## COA4 Cytochrome c oxidase assembly factor 4 homolog, mitochondrial, Mus musculus [Q8BT51]

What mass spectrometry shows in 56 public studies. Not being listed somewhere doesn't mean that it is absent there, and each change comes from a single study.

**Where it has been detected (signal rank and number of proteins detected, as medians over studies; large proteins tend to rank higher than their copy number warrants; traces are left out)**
- intestine  no. 2500 of 7800 (2 studies, 1700 to 3200)
- peritoneal macrophages  no. 2400 of 6800 (1 study)
- splenic red pulp macrophages  no. 2500 of 6400 (1 study)
- right ventricle  no. 2400 of 4900 (1 study)
- hepatocytes  no. 2500 of 5300 (2 studies, 820 to 4200)
- liver-recruited macrophages  no. 2600 of 4600 (1 study)
- liver  no. 3200 of 6200 (6 studies, 1100 to 5200)
- heart  no. 3100 of 5100 (8 studies, middle half 2800 to 3500)
- kidney tubules  no. 3400 of 6100 (2 studies, 2600 to 4200)
- mIMCD3 cells  no. 3400 of 5400 (1 study)
- mast cells  no. 3700 of 6600 (1 study)
- diaphragm  no. 3800 of 6100 (1 study)
- kidney glomerulus  no. 4500 of 8800 (1 study)
- pancreatic cancer cells  no. 4100 of 7100 (1 study)
- brown adipose tissue  no. 4500 of 7900 (1 study)
- kidney  no. 4400 of 7400 (4 studies, 3700 to 5200)
- hepatoma cells  no. 4800 of 8600 (1 study)
- microglia  no. 4700 of 7800 (2 studies, 4100 to 5400)
- stomach  no. 4900 of 8000 (2 studies, 4000 to 5800)
- T cells  no. 4700 of 7400 (1 study)
- bone marrow inflammatory monocytes  no. 4500 of 6700 (1 study)
- colon  no. 5200 of 8800 (3 studies, 4200 to 6700)
- colon epithelium (Mus musculus with Citrobacter rodentium)  no. 4400 of 6300 (1 study)
- retina  no. 4900 of 7700 (1 study)
- colon epithelial cells  no. 4600 of 6800 (1 study)
- BV-2 cells  no. 5100 of 8100 (1 study)
- CD8+ T cells  no. 4900 of 7500 (2 studies, 4500 to 5400)
- blood progenitor cells  no. 5200 of 8300 (1 study)
- intestinal epithelial cells  no. 5100 of 7300 (1 study)
- spleen  no. 5600 of 8600 (2 studies, 5500 to 5700)
- testis  no. 5600 of 8400 (1 study)
- pancreas  no. 5500 of 7900 (1 study)
- brain  no. 5800 of 8300 (1 study)
- glomeruli  no. 6700 of 9700 (1 study)

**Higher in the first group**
- primary B cells from mouse lymph nodes | activated vs naive | quantified only in Activated control (n=3)
- heart tissue of mice | heterozygous Chchd10 mutant knock-in vs wild type | 1.6-fold (n=4)
- ultrapure mitochondria isolated from liver of adult male C57BL/6N mice on a chow diet | IMT vs vehicle, both on a chow diet | 1.6-fold (n=3)
- liver of mice | liver-specific Lonp1 knockout vs wild type | 3-fold (n=3)
- cultured primary mouse mast cells | IgE and IL-4 vs untreated | 1.7-fold (n=4)

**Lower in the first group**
- cranial motor neurons induced from mouse embryonic stem cells | cyclopiazonic acid (36 h) vs untreated | 1.6-fold (n=2)
- kidney of male mice | ischemia-reperfusion injury vs sham, both on methionine-deprived diet | 1.6-fold (n=3)
- whole lenses of postnatal day 1 C57BL/6J mice vs whole lenses of embryonic day 15.5 C57BL/6J mice | postnatal day 1 vs embryonic day 15.5, wild type | 1.6-fold (n=3)
- primary hepatocytes isolated from liver of adult male C57BL/6NTac mice and 2D-cultured vs liver of adult male C57BL/6NTac mice | 24 h 2D culture of primary hepatocytes vs whole liver | 2.8-fold (n=8)
- right ventricle of mice | Pkp2 conditional knockout vs control | 1.5-fold (n=5)